**Homo sapiens TBC1D20 TBC1 domain family member 20**

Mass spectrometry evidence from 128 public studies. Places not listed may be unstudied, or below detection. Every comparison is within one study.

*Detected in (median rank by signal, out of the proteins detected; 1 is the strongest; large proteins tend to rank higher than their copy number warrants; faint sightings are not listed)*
VL-17A cells	#1600 of 6100 (1 study)
Hs 578T cells	#2700 of 5800 (1 study)
aortic smooth muscle cells	#2700 of 5300 (1 study)
A549 cells (Homo sapiens with Simian adenovirus Y25 with Severe acute respiratory syndrome coronavirus 2)	#3100 of 6400 (1 study)
CHME3 cells	#2400 of 3800 (1 study)
platelets	#2300 of 3600 (2 studies, 2100 to 2600)
SK-MEL-28 cells	#4200 of 11000 (1 study)
induced hepatocytes	#3100 of 5900 (1 study)
osteoblasts	#3500 of 7100 (1 study)
patient-derived tumoroids	#3400 of 6600 (1 study)
N/TERT-1 keratinocytes	#3600 of 6900 (1 study)
skin fibroblasts	#2900 of 4500 (3 studies, 2600 to 3200)
EA.hy926 cells	#3900 of 7900 (2 studies, 3400 to 4300)
SW480 cells	#3800 of 7500 (2 studies, 3600 to 4100)
U2OS cells	#4100 of 8300 (2 studies, 1300 to 6900)
RKO cells	#3800 of 7300 (1 study)
kidney tubular epithelial cells	#4400 of 9200 (1 study)
proximal tubular epithelial cells	#3700 of 6400 (1 study)
A549-ACE2 cells (Homo sapiens with Severe acute respiratory syndrome coronavirus 2)	#3700 of 6300 (1 study)
A549-ACE2 cells	#3700 of 6300 (1 study)
hepatic stellate cells	#3800 of 6400 (1 study)
HepG2 cells	#4200 of 7700 (9 studies, middle half 3300 to 4700)
1321N1 cells	#5000 of 11000 (1 study)
HUVEC	#4200 of 7700 (2 studies, 4000 to 4400)
bone marrow mesenchymal stromal cells	#3700 of 5800 (1 study)
PANC-1 cells	#3900 of 6200 (2 studies, 3800 to 4000)
SNU-387 cells	#4000 of 6300 (2 studies, 3100 to 4900)
dermal fibroblasts	#3900 of 5900 (3 studies, 3500 to 4100)
HMC3 cells	#4500 of 8100 (2 studies, 3600 to 5500)
bone marrow mesenchymal stem cells	#4200 of 7100 (1 study)
pericytes	#4100 of 6500 (1 study)
mesangial cells	#4200 of 6800 (1 study)
Huh7 cells	#4900 of 9000 (4 studies, 4400 to 5800)
ARPE-19 cells	#4700 of 8300 (1 study)
breast tumor	#4300 of 6700 (1 study)
osteosarcoma cells	#4400 of 7100 (1 study)
A549 cells (Homo sapiens with Influenza A virus)	#5000 of 8800 (2 studies, 4900 to 5100)
pericytes (Homo sapiens with Severe acute respiratory syndrome coronavirus 2)	#4300 of 6500 (1 study)
valve interstitial cells	#4600 of 7600 (1 study)
adrenal gland	#4500 of 6900 (2 studies, 4300 to 4600)
HAP1 cells	#4600 of 7100 (5 studies, 2200 to 6200)
T47D cells	#4500 of 6900 (1 study)
MDA-MB-231 cells	#4600 of 7000 (3 studies, 3900 to 6200)
pericytes (Homo sapiens with Human immunodeficiency virus 1 with Severe acute respiratory syndrome coronavirus 2)	#4400 of 6500 (1 study)
peripheral blood mononuclear cells	#4500 of 6600 (1 study)
EBC-1 cells	#4700 of 7100 (1 study)
LP-1 cells	#5000 of 8100 (1 study)
blood outgrowth endothelial cells	#5100 of 8300 (1 study)
iPSC-derived cardiomyocytes	#5900 of 11000 (1 study)
lung	#5600 of 9800 (2 studies, 5100 to 6000)
A549 cells	#5000 of 7800 (6 studies, 3700 to 6500)
mesenchymal stem cells	#4800 of 7200 (2 studies, 4400 to 5200)
IMR-90 cells	#4900 of 7500 (1 study)
iPSC-derived endothelial cells	#4700 of 6700 (1 study)
renal proximal tubular epithelial cells	#5000 of 7500 (1 study)
giant cell tumor of bone cells	#4900 of 7000 (1 study)
urothelial cells (Homo sapiens with BK polyomavirus)	#5000 of 7500 (1 study)
OPM-2 cells	#5200 of 8100 (1 study)
MDA-MB-468 cells	#6000 of 11000 (1 study)
cancer cell lines	#5000 of 7300 (1 study)
cardiac endothelial cells	#5300 of 8400 (1 study)
renal proximal tubular epithelial cells (Homo sapiens with BK polyomavirus)	#5100 of 7500 (1 study)
Flp-In T-REx 293 cells	#5400 of 8300 (1 study)
LS1034 cells	#5200 of 7900 (1 study)
HFFF-TERT fibroblasts (Homo sapiens with human cytomegalovirus)	#5000 of 7300 (1 study)
endothelial colony forming cells	#5400 of 8300 (1 study)
foreskin fibroblasts	#5000 of 7200 (1 study)
MD55A3 cells	#5200 of 7700 (1 study)
HT-1080 cells	#5500 of 8500 (2 studies, 5100 to 6000)
urothelial cells	#5200 of 7500 (1 study)
lung endothelial cells	#5600 of 8500 (1 study)
cholangiocytes	#5200 of 7500 (1 study)
liver endothelial cells	#5500 of 8400 (1 study)
HFFF-TERT fibroblasts (Homo sapiens with Human betaherpesvirus 5)	#5400 of 7800 (1 study)
MEL202 R625G-DEG cells	#5400 of 7900 (1 study)
HCT116 cells	#6000 of 9600 (2 studies, 5500 to 6400)
prostate cancer cells	#6000 of 9600 (1 study)
D283 Med cells	#6200 of 9600 (1 study)
NCI-H929 cells	#5800 of 8500 (1 study)
kidney endothelial cells	#5800 of 8500 (1 study)
SH-SY5Y cells	#6000 of 8700 (3 studies, 1800 to 6300)
JJN-3 cells	#5900 of 8400 (1 study)
HEK293 cells	#6000 of 8700 (3 studies, 4100 to 6300)
MAST109 cells	#6100 of 8700 (1 study)
LS180 cells	#6900 of 11000 (1 study)

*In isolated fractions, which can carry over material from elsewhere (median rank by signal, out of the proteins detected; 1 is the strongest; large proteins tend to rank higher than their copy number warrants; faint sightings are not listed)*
HEK293T cells, REEP5-positive ER membrane vesicles	#1000 of 3700 (1 study)

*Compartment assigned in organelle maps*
endoplasmic reticulum	U2OS cells, HEK293 cells, SGBS adipocytes, THP-1 cells, iNeurons, A549 cells

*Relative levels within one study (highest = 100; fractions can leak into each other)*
thyroid cancer cells 100, urinary tract cancer cells 34, central nervous system cancer cell lines 33, biliary tract cancer cell lines 30, down to haematopoietic and lymphoid cancer cell lines 12
HCC38 cells 100, HCC1419 cells 88, MDA-MB-157 cells 83, T47D cells 59, down to BT-20 cells 43
SUM185PE cells 100, HCC2157 cells 65, MDA-MB-453 cells 60, MDA-MB-231 cells 58, down to HCC1599 cells 50
TALL-104 cells 100, DND-41 cells 86, P12-ICHIKAWA cells 82, COG-LL-355h cells 75, down to TMD5 cells 42
fractions of HEK293T cells: REEP5-positive ER membrane vesicles 100, microsomes 12, whole 6
fractions of HEK293T cells: SEC61b-positive ER membrane vesicles 100, microsomes 18, whole 9

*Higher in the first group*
A. baumannii outer membrane vesicles (100 μg/ml, 3 h) vs PBS [human A549 lung epithelial cells]: 1.5-fold (n=5)
osteogenic induction for 14 days vs growth medium (day 0), mock control cells [human ASC/TERT1 adipose-derived mesenchymal stem cells carrying an empty vector]: 2.3-fold (n=3)
Torin plus ATR inhibitor vs Torin alone [cultured human cells (FamC set)]: 1.5-fold (n=4)
embryoid bodies vs iPSCs [embryoid bodies differentiated from human hi12 iPSCs vs human hi12 induced pluripotent stem cells]: 1.4-fold (n=3)
5 µM FRB44 vs untreated [patient-derived GNS166 glioma stem cells cultured as adherent neural stem cell cultures]: 1.5-fold (n=4)
5 µM FRB56 vs untreated [patient-derived GNS166 glioma stem cells cultured as adherent neural stem cell cultures]: 1.6-fold (n=4)
auxin-induced UPF1 depletion (24 h) vs DMSO [human HCT116 cells with auxin-inducible degron-tagged UPF1]: 1.5-fold (n=4)
chronic heat stress 39 °C for 4 days vs 37 °C, wild type [human HEK293T cells]: 1.8-fold (n=3)
chronic heat stress 39 °C for 4 days vs 37 °C, Hsp90β knockout [human HEK293T cells]: 2.2-fold (n=3)
induced hepatocytes vs iPSCs, both control [induced hepatocytes differentiated from human iPSCs in culture vs human induced pluripotent stem cells]: 1.9-fold (n=5)
day 1 vs day 0 of neuronal differentiation [H9 human embryonic stem cells differentiating into induced neurons by NGN2 induction]: 1.8-fold (n=2)
day 2 vs day 0 of neuronal differentiation [H9 human embryonic stem cells differentiating into induced neurons by NGN2 induction]: 2.4-fold (n=2)
day 4 vs day 0 of neuronal differentiation [H9 human embryonic stem cells differentiating into induced neurons by NGN2 induction]: 2.1-fold (n=2)
day 6 vs day 0 of neuronal differentiation [H9 human embryonic stem cells differentiating into induced neurons by NGN2 induction]: 2.5-fold (n=2); this study has 3 more such comparisons
ATG12 knockout vs wild type [human H9 embryonic stem cell-derived induced neurons at day 20 of differentiation]: 1.3-fold (n=4)
iPSC-derived endothelial cells (day 21) vs undifferentiated iPSCs [human iPSC-derived endothelial cells vs human induced pluripotent stem cells]: 4.1-fold (n=3)
day 3 of neuronal differentiation vs undifferentiated iPSCs [human KOLF2.1J iPSCs differentiated into neurons in culture]: 1.9-fold (n=5)
day 7 of neuronal differentiation vs undifferentiated iPSCs [human KOLF2.1J iPSCs differentiated into neurons in culture]: 3.1-fold (n=5)
day 10 of neuronal differentiation vs undifferentiated iPSCs [human KOLF2.1J iPSCs differentiated into neurons in culture]: 2.7-fold (n=5)
day 14 of neuronal differentiation vs undifferentiated iPSCs [human KOLF2.1J iPSCs differentiated into neurons in culture]: 2.2-fold (n=5); this study has 2 more such comparisons
LNCaP prostate cancer cells vs benign RWPE-1 cells, both in MEM [human LNCaP prostate cancer cells vs human RWPE-1 benign prostate epithelial cells]: 1.6-fold (n=3)
compound T (48 h) vs DMSO [human LNCaP cells]: 1.5-fold (n=3)
co-culture with neural progenitor cells vs spheroids alone [human MCF-7 breast cancer cells FACS-sorted from 3D spheroids]: 1.4-fold (n=4)
palbociclib (7 days) vs DMSO, in serum-containing medium [human MDA-MB-231 breast cancer cells]: 1.3-fold (n=2)
palbociclib (7 days) vs DMSO, serum-free medium for the last 24 h [human MDA-MB-231 breast cancer cells]: 1.3-fold (n=3)
DOT1L inhibitor plus EZH2 inhibitor vs DMSO [human OCI-Ly18 diffuse large B cell lymphoma cells]: 1.7-fold (n=4)
PC3 prostate cancer cells vs benign RWPE-1 cells, both in MEM [human PC3 prostate cancer cells vs human RWPE-1 benign prostate epithelial cells]: 2.3-fold (n=3)
palbociclib alone (enlarged) vs palbociclib plus Torin1 for 6 days [human RPE1 cells arrested in G1 with palbociclib]: 2.2-fold (n=3)
10 µM TBBPA vs DMSO (4 days) [in vitro differentiated human SGBS adipocytes]: 1.5-fold (n=4)
10 µM TCBPA vs DMSO (4 days) [in vitro differentiated human SGBS adipocytes]: 1.5-fold (n=4)
10 µM TBBPA vs DMSO (8 days) [in vitro differentiated human SGBS adipocytes]: 2.1-fold (n=4)
10 µM TCBPA vs DMSO (8 days) [in vitro differentiated human SGBS adipocytes]: 1.8-fold (n=4)
differentiation for 10 days vs undifferentiated, wild type [human SH-SY5Y neuroblastoma cells]: 1.5-fold (n=3)
EZH2 inhibitor vs DMSO [human SU-DHL-6 diffuse large B cell lymphoma cells]: 1.7-fold (n=4)

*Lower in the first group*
Torin vs DMSO [cultured human cells (FamC set)]: 1.4-fold (n=4)
iPSC 201B7 vs parental dermal fibroblasts [human induced pluripotent stem cells 201B7 vs human dermal fibroblasts HDF1388 in culture]: 3.2-fold (n=3)
HSV-1 (MOI 1, 5 days) vs mock infection [human iPSC-derived (KOLF2.1J) neurons differentiated for 21 days]: 1.6-fold (n=3)
chronic BRAF-inhibitor resistant vs parental, both DMSO-treated [human K029A melanoma cells]: 2.2-fold (n=3)
doxycycline-induced CDS2 knockout vs DMSO vehicle [human MP41 uveal melanoma cells expressing Cas9 with a doxycycline-inducible CDS2 sgRNA]: 1.5-fold (n=3)
doxycycline-induced CDS2 knockout vs DMSO vehicle [human OMM2.5 uveal melanoma cells expressing Cas9 with a doxycycline-inducible CDS2 sgRNA]: 1.3-fold (n=3)

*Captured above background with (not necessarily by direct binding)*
RNF4-TULIP2 pull-down vs RNF4-TULIP2-ΔGG pull-down [Ni-NTA pull-downs of RNF4-TULIP2 constructs from human U2OS cells]: 2.5-fold (n=2)

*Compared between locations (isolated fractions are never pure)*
membrane/organelle fraction vs cytosol, resting cells [Homo sapiens CD4+ T cells]: 4.1-fold higher (n=3)
HLE cells vs PH5CH hepatocytes [Homo sapiens]: 1.8-fold higher (n=3)
MoVes vs small EVs [extracellular vesicles from human MDA-MB-231 breast cancer cells]: quantified only in MoVes (n=3)